# Polar metabolites in partially ischemic human right ventricle five days after infarction

The right ventricle was sampled from one human heart collected five days after an infarction caused by occlusion of the left anterior descending artery. It was considered partially ischemic. Fragments were flash frozen within minutes of collection and measured with a targeted LC-MS/MS panel of central carbon and nucleotide metabolites.

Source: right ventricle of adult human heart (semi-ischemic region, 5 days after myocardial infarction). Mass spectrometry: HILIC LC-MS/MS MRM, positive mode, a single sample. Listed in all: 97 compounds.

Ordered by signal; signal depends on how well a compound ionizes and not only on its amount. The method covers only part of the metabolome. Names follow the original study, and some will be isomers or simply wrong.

1. Malic acid
2. Lactic acid
3. Succinic acid
4. N-Acetylalanine
5. Citric acid
6. Taurine
7. AMP
8. Glycerol 3-phosphate
9. Inosine
10. Glutathione disulfide
11. Glucose 6-phosphate
12. Fructose 6-phosphate
13. ADP
14. 3-Methyl-2-oxobutyric acid
15. Fumaric acid
16. 2-Oxoglutaric acid
17. Dihydroxyacetone phosphate
18. 2-Oxodecanoic acid
19. Hypoxanthine
20. ATP
21. 2-Oxobutyric acid
22. UDP-N-acetylglucosamine
23. Ureidopropionic acid
24. Erythrose 4-phosphate
25. Phosphocreatine
26. Pyrophosphate
27. Uric acid
28. Glyceraldehyde 3-phosphate
29. Guanosine
30. Xanthine
31. 3-Phosphoglyceric acid
32. Aconitic acid
33. Biotin
34. Uridine
35. 5-Hydroxyindoleacetic acid
36. Isocitric acid
37. Ascorbic acid
38. NADP+
39. Malonic acid
40. GMP
41. 3-Hydroxybutyric acid
42. NADH
43. NAD+
44. S-Adenosylhomocysteine
45. Fructose 1,6-bisphosphate
46. Glyceraldehyde
47. Fructose
48. Oxaloacetic acid
49. Kynurenine
50. Thiamine pyrophosphate
51. Orotic acid
52. 2-Ketohexanoic acid
53. cAMP
54. 4-Aminobenzoic acid
55. Arachidonic acid
56. Xanthosine
57. Guanidinoacetic acid
58. Acetyl-CoA
59. Cystine
60. Ribose 5-phosphate
61. Saccharopine
62. Pyroglutamic acid
63. Phosphoenolpyruvic acid
64. GDP
65. Argininosuccinic acid
66. Cholesterol sulfate
67. Allantoin
68. HMG-CoA
69. Kynurenic acid
70. Rhamnose
71. 2-Methylacetoacetic acid
72. Lipoic acid
73. 3-Hydroxyanthranilic acid
74. Uracil
75. Taurodeoxycholic acid
76. Thymidine
77. NADPH
78. Phenyllactic acid
79. Homogentisic acid
80. Mevalonic acid
81. N-Carbamoylaspartic acid
82. Glucono-1,5-lactone
83. cGMP
84. Nicotinic acid
85. 3-Hydroxykynurenine
86. Hyocholic acid
87. Coenzyme A
88. Succinyl-CoA
89. Malonyl-CoA
90. CAR 5:0;DC
91. Phenylpyruvic acid
92. 2,3-Bisphosphoglyceric acid
93. 4-Hydroxyphenylacetic acid
94. Folic acid
95. Nicotinamide
96. Acetoacetyl-CoA
97. 3-Hydroxy-3-methylglutaryl-CoA

Malic, lactic and succinic acid top the list. Succinate is known to accumulate in oxygen-starved heart muscle. AMP ranks above ADP and ATP, a sign of energy depletion or nucleotide breakdown. The samples come from a single heart.